**RRP12, RRP12-like protein, Homo sapiens [Q5JTH9] (entries 1 to 300 of 900)**

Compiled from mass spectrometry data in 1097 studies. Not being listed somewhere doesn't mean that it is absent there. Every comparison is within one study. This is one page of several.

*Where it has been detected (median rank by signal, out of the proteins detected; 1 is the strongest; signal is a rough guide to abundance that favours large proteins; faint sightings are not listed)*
  lung microvascular endothelial cells — no. 99 of 4600 (1 study)
  1BR3-hTERT cells — no. 170 of 7400 (1 study)
  NCI-H929 cells — no. 220 of 8500 (1 study)
  A549 cells (Homo sapiens with Human adenovirus C serotype 5) — no. 180 of 5600 (1 study)
  MDA-MB-231-LM2 cells — no. 250 of 5600 (1 study)
  SNU-423 cells — no. 270 of 6600 (1 study)
  SF188 cells — no. 200 of 2800 (1 study)
  MCF7 and T47D cells — no. 340 of 7400 (1 study)
  cultured breast cell line — no. 340 of 6900 (1 study)
  D283 Med cells — no. 400 of 9600 (1 study)
  MDA-MB-435 cells — no. 190 of 2000 (1 study)
  cultured cancer cells — no. 380 of 8300 (1 study)
  naive pluripotent stem cells — no. 280 of 4300 (1 study)
  A549 cells (Homo sapiens with Simian adenovirus Y25 with Severe acute respiratory syndrome coronavirus 2) — no. 360 of 6400 (1 study)
  giant cell tumor of bone cells — no. 380 of 7000 (1 study)
  N/TERT-1 keratinocytes — no. 390 of 6900 (1 study)
  KCNR cells — no. 450 of 8700 (1 study)
  JJN-3 cells — no. 440 of 8400 (1 study)
  ovarian clear cell carcinoma cells — no. 380 of 6100 (1 study)
  prostate tumor orthograft (Homo sapiens with Mus musculus) — no. 260 of 3000 (1 study)
  fibroblasts (Homo sapiens with Human betaherpesvirus 5) — no. 410 of 6900 (1 study)
  PSN1 cells — no. 500 of 8900 (1 study)
  KBM-7 cells — no. 470 of 7500 (1 study)
  bladder cancer cell lines — no. 380 of 4900 (1 study)
  GP2d cells — no. 430 of 6200 (1 study)
  CHP-212 cells — no. 240 of 1900 (1 study)
  LM2 cells — no. 480 of 7400 (1 study)
  LUHMES cells — no. 390 of 4700 (2 studies, 240 to 540)
  cervical squamous cell carcinoma cells — no. 450 of 6300 (1 study)
  293T cells (Homo sapiens with Severe acute respiratory syndrome coronavirus 2) — no. 500 of 7600 (1 study)
  renal proximal tubular epithelial cells (Homo sapiens with BK polyomavirus) — no. 500 of 7500 (1 study)
  low-grade serous ovarian cancer cells — no. 340 of 3400 (1 study)
  1321N1 cells — no. 600 of 11000 (1 study)
  renal proximal tubular epithelial cells — no. 500 of 7500 (1 study)
  HaCaT cells (Homo sapiens with Human alphaherpesvirus 1) — no. 440 of 5800 (1 study)
  HT-1080 cells — no. 420 of 5000 (5 studies, 310 to 1600)
  urothelial cells — no. 520 of 7500 (1 study)
  Huh7 cells (Homo sapiens with MERS coronavirus) — no. 500 of 6900 (1 study)
  urothelial cells (Homo sapiens with BK polyomavirus) — no. 520 of 7500 (1 study)
  Flp-In T-REx 293 cells — no. 550 of 8300 (1 study)
  NCI-H1568 cells — no. 510 of 7200 (1 study)
  KYSE-270 cells — no. 560 of 8300 (1 study)
  MAST109 cells — no. 590 of 8700 (1 study)
  KM12 cells — no. 470 of 5500 (2 studies, 440 to 490)
  MEL202 R625G-DEG cells — no. 570 of 7900 (1 study)
  Mast97 cells — no. 600 of 8700 (1 study)
  SKM-1 cells — no. 500 of 6000 (1 study)
  A549-hACE2 cells (Homo sapiens with Severe acute respiratory syndrome coronavirus 2) — no. 540 of 6700 (1 study)
  SNU-C5 cells (Homo sapiens with Escherichia coli) — no. 640 of 9100 (1 study)
  SK-MEL-147 cells — no. 600 of 8000 (1 study)
  OV231 cells — no. 570 of 7200 (1 study)
  embryonic stem cells — no. 570 of 7100 (6 studies, 280 to 2000)
  iPS cells — no. 390 of 3400 (5 studies, 280 to 1300)
  embryoid bodies — no. 580 of 7200 (1 study)
  JeKo-1 cells — no. 510 of 5500 (1 study)
  A549-hACE2 cells — no. 560 of 6700 (1 study)
  cancer cell lines — no. 580 of 6900 (2 studies, 460 to 690)
  RC-K8 cells — no. 630 of 7800 (1 study)
  Huh7 cells (Homo sapiens with SARS coronavirus) — no. 570 of 6500 (1 study)
  THP-1 macrophages (Homo sapiens with Vaccinia virus) — no. 620 of 7200 (1 study)
  KG-1 cells — no. 560 of 6000 (1 study)
  Hep3B2.1-7 cells — no. 590 of 6600 (1 study)
  prostate cancer cells — no. 620 of 7100 (3 studies, 440 to 1300)
  LS180 cells — no. 770 of 11000 (1 study)
  Kasumi-1 cells — no. 520 of 5000 (2 studies, 480 to 570)
  293T cells — no. 540 of 5400 (2 studies, 480 to 610)
  TEX cells — no. 630 of 6800 (1 study)
  PLB-985 cells — no. 590 of 5900 (1 study)
  proximal tubular epithelial cells — no. 620 of 6400 (1 study)
  A549 cells (Homo sapiens with Influenza A virus) — no. 660 of 7100 (4 studies, 350 to 1000)
  SD-1 cells — no. 590 of 5700 (1 study)
  CHME3 cells — no. 480 of 3800 (1 study)
  SNU-C5 cells — no. 700 of 8000 (1 study)
  RKO cells — no. 600 of 5600 (8 studies, middle half 450 to 720)
  RMG-1 cells — no. 400 of 2500 (1 study)
  OCI-AML5 cells — no. 620 of 5900 (1 study)
  SK-N-BE(2) cells (Homo sapiens with Human alphaherpesvirus 3) — no. 600 of 5600 (1 study)
  A549 cells (Homo sapiens with Influenza B virus) — no. 590 of 5300 (1 study)
  A549-ACE2 cells — no. 620 of 5700 (3 studies, 600 to 1500)
  gastric cancer cell lines — no. 710 of 7500 (1 study)
  A549-ACE2 cells (Homo sapiens with Severe acute respiratory syndrome coronavirus 2) — no. 630 of 5700 (3 studies, 610 to 1500)
  A431 cells — no. 740 of 7900 (3 studies, 680 to 1900)
  Burkitt lymphoma tumor — no. 600 of 4900 (1 study)
  22Rv1 cells — no. 610 of 5100 (9 studies, middle half 560 to 1100)
  kidney tubular epithelial cells — no. 840 of 9200 (1 study)
  Ewing sarcoma xenograft tumors (Homo sapiens with Mus musculus) — no. 660 of 5600 (1 study)
  SK-MEL-2 cells — no. 710 of 6600 (1 study)
  OCI-AML2 cells — no. 690 of 6100 (1 study)
  LP-1 cells — no. 800 of 8100 (1 study)
  OCI-Ly1 cells — no. 800 of 7900 (1 study)
  urothelial tumoroids — no. 560 of 3800 (1 study)
  Patu-T cells — no. 480 of 2800 (1 study)
  iPSC-derived neuronal cells — no. 810 of 7600 (1 study)
  Panc 10.05 cells — no. 700 of 5500 (1 study)
  HMy2.C1R cells — no. 830 of 7700 (1 study)
  A375 cells — no. 710 of 5600 (16 studies, middle half 420 to 940)
  T24 cells — no. 720 of 5700 (3 studies, 270 to 1800)
  K029A cells — no. 770 of 6600 (1 study)
  OVCAR-3 cells — no. 890 of 8700 (2 studies, 560 to 1200)
  OV81.2 cells — no. 810 of 7200 (1 study)
  OCI-AML3 cells — no. 680 of 5100 (2 studies, 550 to 820)
  SIG-M5 cells — no. 740 of 5800 (1 study)
  HFFF2 cells (Homo sapiens with Human betaherpesvirus 5) — no. 810 of 6800 (1 study)
  LNCaP AI cells — no. 810 of 6700 (1 study)
  BLM cells — no. 870 of 7700 (1 study)
  iPSC-derived cardiac cells — no. 830 of 6800 (1 study)
  PEO1 cells — no. 800 of 6300 (1 study)
  A673 cells — no. 780 of 5900 (2 studies, 440 to 1100)
  MelJuSo cells — no. 720 of 5000 (2 studies, 310 to 1100)
  Caco-2 cells — no. 740 of 5200 (5 studies, 710 to 1700)
  NALM-6 cells — no. 930 of 8100 (1 study)
  T-REx-293 cells — no. 870 of 7100 (2 studies, 760 to 970)
  HCT116 cells — no. 740 of 5100 (34 studies, middle half 660 to 980)
  A375R cells — no. 790 of 5600 (1 study)
  ME-1 cells — no. 800 of 5800 (1 study)
  HPNE cells — no. 740 of 4900 (1 study)
  HCCLM3 cells — no. 800 of 5800 (1 study)
  U1 cells (Homo sapiens with Human immunodeficiency virus 1) — no. 850 of 6400 (1 study)
  SUM159PT cells — no. 790 of 5600 (6 studies, 210 to 1100)
  KMS-34 cells — no. 720 of 4700 (1 study)
  A549 cells — no. 840 of 6200 (30 studies, middle half 670 to 1100)
  OE33 cells — no. 730 of 4600 (2 studies, 430 to 1000)
  KM12L4a cells — no. 810 of 5600 (1 study)
  CD4+ T cells — no. 950 of 7700 (3 studies, 540 to 2100)
  TIG-3 cells — no. 890 of 6700 (1 study)
  acute myeloid leukemia cells — no. 720 of 4300 (1 study)
  Caco-2 cells (Homo sapiens with Severe acute respiratory syndrome coronavirus 2) — no. 780 of 5100 (4 studies, 680 to 1700)
  SK-MEL-28 cells — no. 910 of 7000 (2 studies, 840 to 980)
  NB4 cells — no. 770 of 4900 (2 studies, 730 to 800)
  liver sinusoidal endothelial cells — no. 910 of 6800 (1 study)
  tumor pericytes — no. 820 of 5600 (1 study)
  HD-MB03 cells — no. 720 of 4300 (2 studies, 590 to 860)
  fibroblasts (Homo sapiens with human cytomegalovirus) — no. 900 of 6600 (1 study)
  U937 cells — no. 840 of 5800 (5 studies, 410 to 1800)
  SW480 cells — no. 900 of 6700 (8 studies, middle half 700 to 1100)
  HEL92.1.7 cells — no. 850 of 5800 (1 study)
  trophectoderm-like cells — no. 1000 of 8600 (1 study)
  lymphoblastoid cells — no. 680 of 3600 (2 studies, 510 to 850)
  HFFF-TERT fibroblasts (Homo sapiens with Human betaherpesvirus 5) — no. 950 of 7000 (2 studies, 910 to 980)
  fibroblasts (Homo sapiens with Murine respirovirus) — no. 980 of 7300 (1 study)
  ML-2 cells — no. 880 of 5800 (1 study)
  SW1463 cells — no. 1100 of 8600 (1 study)
  foreskin fibroblasts — no. 990 of 7200 (1 study)
  U2OS cells — no. 820 of 4800 (20 studies, middle half 500 to 1100)
  HEK293T cells — no. 860 of 5300 (45 studies, middle half 620 to 1300)
  HL-60 cells — no. 820 of 4800 (4 studies, 400 to 1200)
  head and neck squamous cell carcinoma tumor — no. 1100 of 9200 (1 study)
  NCI-H1975 cells — no. 890 of 5500 (2 studies, 870 to 910)
  SU.86.86 cells — no. 1100 of 7900 (1 study)
  OMM2.3 cells — no. 690 of 3300 (1 study)
  MIA PaCa-2 cells — no. 870 of 5200 (12 studies, middle half 700 to 1200)
  RH36 cells — no. 790 of 4300 (1 study)
  GSC456 glioblastoma stem cells — no. 1000 of 7000 (1 study)
  ERα-CALUX cells — no. 830 of 4700 (1 study)
  mesangial cells — no. 1000 of 6800 (1 study)
  451Lu cells — no. 760 of 4000 (1 study)
  OPM-2 cells — no. 1100 of 8100 (1 study)
  induced pluripotent stem cells — no. 1000 of 7000 (20 studies, middle half 570 to 1200)
  imBMEP-A cells — no. 730 of 3500 (1 study)
  pluripotent stem cells — no. 930 of 5600 (1 study)
  urothelial tumor cells — no. 760 of 3700 (1 study)
  PL-21 cells — no. 950 of 5700 (1 study)
  EOL-1 cells — no. 960 of 5900 (1 study)
  UT-7 cells — no. 960 of 5900 (1 study)
  iPSC-derived neural cells — no. 1100 of 8300 (1 study)
  RD cells — no. 1100 of 7700 (2 studies, 650 to 1600)
  HAP1 cells — no. 1100 of 7000 (12 studies, middle half 360 to 1300)
  NCH82 cells — no. 640 of 2600 (1 study)
  iPSC-derived myoblasts — no. 970 of 5700 (1 study)
  UM-UC-3 cells — no. 830 of 4100 (2 studies, 600 to 1100)
  MO3.13 cells — no. 640 of 2400 (2 studies, 620 to 660)
  epidermal keratinocytes — no. 760 of 3400 (2 studies, 320 to 1200)
  MM6 cells — no. 1000 of 5900 (1 study)
  MDA-MB-468 cells — no. 970 of 5600 (5 studies, 330 to 2000)
  SH-SY5Y cells — no. 1100 of 7100 (15 studies, middle half 570 to 1300)
  osteosarcoma cells — no. 1100 of 7100 (1 study)
  MCF7-TR cells — no. 730 of 3100 (1 study)
  OVSAHO cells — no. 920 of 5000 (1 study)
  HBLAK cells — no. 650 of 2400 (1 study)
  H4 cells — no. 940 of 5100 (1 study)
  HMC3 cells — no. 1200 of 8100 (2 studies, 730 to 1600)
  SW1990 cells — no. 1100 of 7000 (1 study)
  U-87 MG cells — no. 950 of 5200 (4 studies, 890 to 1800)
  RS4;11 cells — no. 1000 of 5800 (1 study)
  BPH1 cells — no. 530 of 1600 (1 study)
  hESC-derived organoids — no. 1100 of 7200 (1 study)
  BT-549 cells — no. 1100 of 7000 (3 studies, 1000 to 1800)
  HEK293 cells — no. 1000 of 6000 (47 studies, middle half 790 to 1500)
  NCI-H2030 cells — no. 1000 of 5600 (2 studies)
  dermal microvascular endothelial cells — no. 1100 of 6700 (2 studies, 970 to 1300)
  Mono-Mac-6 cells — no. 1100 of 6000 (1 study)
  meibomian gland carcinoma cells — no. 840 of 3800 (1 study)
  patient-derived tumoroids — no. 1100 of 6600 (1 study)
  Calu-3 cells — no. 1200 of 7400 (2 studies, 610 to 1800)
  stem cell-derived cerebral organoids — no. 1000 of 5600 (1 study)
  HFFF-TERT fibroblasts — no. 1100 of 6900 (2 studies, 1100 to 1200)
  A431/CCKBR cells — no. 820 of 3500 (1 study)
  Panc-1 cells — no. 1000 of 5600 (8 studies, middle half 860 to 1200)
  Calu-3 cells (Homo sapiens with Severe acute respiratory syndrome coronavirus 2) — no. 1200 of 7400 (4 studies, 770 to 1800)
  Huh1 cells — no. 1100 of 5900 (2 studies, 310 to 1800)
  JHOC-5 cells — no. 1100 of 6900 (2 studies, 680 to 1600)
  brain organoids (Homo sapiens with Oropouche virus) — no. 1000 of 5200 (1 study)
  HSC-6 cells — no. 790 of 3200 (1 study)
  RD cells (Homo sapiens with Enterovirus A71) — no. 710 of 2600 (1 study)
  SW620 cells — no. 1100 of 6500 (5 studies, 540 to 1800)
  pericytes — no. 1100 of 6500 (1 study)
  HFFF-TERT fibroblasts (Homo sapiens with Vaccinia virus) — no. 1200 of 6900 (2 studies)
  LS1034 cells — no. 1200 of 7900 (1 study)
  NBL-S cells — no. 880 of 3900 (1 study)
  fibroblasts — no. 1100 of 5700 (6 studies, 680 to 2700)
  HFFF2 cells — no. 1200 of 6700 (1 study)
  HepG2 cells — no. 1100 of 6000 (20 studies, middle half 580 to 1500)
  LNCaP cells — no. 1000 of 5000 (8 studies, middle half 880 to 1100)
  lymphoma cell lines — no. 1400 of 9100 (1 study)
  ES-2 cells — no. 990 of 4800 (1 study)
  THP-1 cells (Homo sapiens with Semliki Forest virus) — no. 1000 of 4900 (1 study)
  CD34+ hematopoietic stem/progenitor cells — no. 1200 of 7000 (1 study)
  SW480 and SW620 cells — no. 870 of 3700 (1 study)
  HT-29 cells — no. 1200 of 7100 (6 studies, 870 to 1700)
  ChiPS4 cells — no. 890 of 3900 (1 study)
  Ramos cells — no. 970 of 4500 (5 studies, 860 to 1100)
  EA.hy926 cells — no. 1300 of 7900 (2 studies, 1200 to 1400)
  SCaBER cells — no. 1100 of 5400 (1 study)
  peripheral blood AML blasts — no. 1100 of 5500 (1 study)
  KG-1a cells — no. 1100 of 6000 (1 study)
  H460 cells — no. 1000 of 4800 (2 studies)
  enteroids — no. 1200 of 6300 (1 study)
  HBEC3-KT cells — no. 1000 of 4600 (1 study)
  Huh7 xenograft tumor (Homo sapiens with Mus musculus) — no. 990 of 4400 (1 study)
  hepatic stellate cells — no. 1200 of 6400 (1 study)
  Expi293F cells — no. 870 of 3400 (1 study)
  Flp-In 293 cells — no. 1300 of 7700 (1 study)
  K562 cells — no. 1200 of 6000 (22 studies, middle half 830 to 1400)
  Huh7 cells — no. 1300 of 7200 (11 studies, middle half 770 to 1400)
  B-ALL cells — no. 640 of 1800 (1 study)
  cancer-associated fibroblasts — no. 1200 of 6700 (2 studies, 930 to 1600)
  MRC-5 cells (Homo sapiens with Simian adenovirus Y25 with Severe acute respiratory syndrome coronavirus 2) — no. 1200 of 5900 (1 study)
  MDA-MB-231 cells — no. 1000 of 4700 (35 studies, middle half 930 to 1800)
  BJ-5ta cells — no. 1200 of 6400 (1 study)
  SK-N-SH cells (Homo sapiens with Severe acute respiratory syndrome coronavirus 2) — no. 1000 of 4600 (1 study)
  Jurkat cells — no. 1200 of 5900 (18 studies, middle half 780 to 1500)
  RPMI-8226 cells — no. 1200 of 6200 (2 studies, 470 to 1900)
  N/TERT keratinocytes — no. 1100 of 4700 (1 study)
  HEK293 Flp-In cells — no. 1400 of 8400 (1 study)
  NLF cells — no. 920 of 3600 (1 study)
  HaCaT cells — no. 1100 of 4900 (6 studies, 460 to 1200)
  peripheral blood leukemia cells — no. 1200 of 5600 (3 studies, 940 to 1300)
  DLD-1 cells — no. 960 of 3800 (9 studies, middle half 920 to 1100)
  RPE1 cells — no. 960 of 3800 (4 studies, 600 to 1200)
  HepAD38 cells — no. 1000 of 4400 (1 study)
  BT-20 cells — no. 1400 of 8100 (1 study)
  H9 embryonic stem cells — no. 1100 of 4600 (1 study)
  PC-3 cells — no. 1300 of 6400 (9 studies, middle half 1000 to 1800)
  C1R cells — no. 740 of 2200 (1 study)
  pancreatic cancer cells — no. 1200 of 6300 (3 studies, 600 to 1300)
  glioma stem cells — no. 1300 of 7000 (3 studies, 940 to 2900)
  GAMG cells — no. 1300 of 7000 (2 studies, 1100 to 1500)
  neuroblastoma cells — no. 990 of 3800 (1 study)
  MEG-01 cells — no. 1400 of 7300 (2 studies, 1200 to 1600)
  melanoma — no. 1400 of 7400 (2 studies, 840 to 1900)
  iPSC-derived neurons — no. 1300 of 6800 (6 studies, 940 to 3700)
  SCC-25 cells — no. 930 of 3300 (1 study)
  TT cells — no. 1500 of 8100 (1 study)
  MCF10A cells — no. 1100 of 4500 (10 studies, middle half 970 to 1300)
  T47D cells — no. 1000 of 3800 (7 studies, 94 to 2500)
  NT2-D1 cells — no. 1100 of 4800 (1 study)
  CHLA-266 cells — no. 860 of 2700 (1 study)
  HEK293T cells (Homo sapiens with Human immunodeficiency virus 2) — no. 470 of 820 (1 study)
  HCT-15 cells — no. 1200 of 5400 (1 study)
  NIH:OVCAR-3 cells — no. 1200 of 4900 (1 study)
  lentoid bodies — no. 1500 of 8700 (1 study)
  intrahepatic cholangiocarcinoma cell lines — no. 850 of 2700 (1 study)
  A549 cells (Homo sapiens with Severe acute respiratory syndrome coronavirus 2) — no. 1100 of 4100 (4 studies, 940 to 2200)
  SiHa cells (Homo sapiens with Human papillomavirus type 16) — no. 1000 of 3900 (1 study)
  LNCaP-abl cells — no. 720 of 1900 (1 study)
  NB1 cells — no. 1500 of 8300 (2 studies, 830 to 2200)
  HUVEC-CS cells — no. 1300 of 5900 (1 study)
  A-498 cells — no. 1200 of 5300 (2 studies, 1100 to 1400)
  THP-1 macrophages — no. 1200 of 5500 (7 studies, 520 to 2800)
  Huh7 cells (Homo sapiens with Severe acute respiratory syndrome coronavirus 2) — no. 1300 of 5900 (2 studies, 410 to 2200)
  HFF-1 cells (Homo sapiens with Human betaherpesvirus 5) — no. 1200 of 5100 (1 study)
  vertebra bone marrow — no. 1300 of 5400 (1 study)
  ACH-3P cells — no. 860 of 2600 (1 study)
  MD55A3 cells — no. 1500 of 7700 (1 study)
  NCI-H838 cells — no. 950 of 3100 (1 study)
  DAOY cells — no. 1300 of 5900 (2 studies, 700 to 1900)
  KM12SM cells — no. 1400 of 6700 (1 study)
  AGS cells — no. 1200 of 5300 (3 studies, 1200 to 1500)
  UPMM3 cells — no. 980 of 3200 (1 study)
  SW48 cells — no. 1000 of 3400 (1 study)
  SK-N-BE(2) cells — no. 1400 of 6600 (2 studies, 520 to 2300)
  C-28/I2 cells — no. 1100 of 3800 (1 study)
  WM-266-4 cells — no. 860 of 2500 (1 study)
  trophoblast stem cells — no. 1300 of 5200 (2 studies, 1100 to 1400)
  MOLT-4 cells — no. 1300 of 5600 (2 studies, 1300 to 1400)
  SK-N-SH cells — no. 1000 of 3300 (1 study)
  pericytes (Homo sapiens with Human immunodeficiency virus 1 with Severe acute respiratory syndrome coronavirus 2) — no. 1400 of 6500 (1 study)
  MCF7 cells — no. 1200 of 4600 (31 studies, middle half 720 to 1700)
  2102Ep cells — no. 1000 of 3200 (1 study)
  endothelial cells — no. 920 of 2700 (2 studies, 670 to 1200)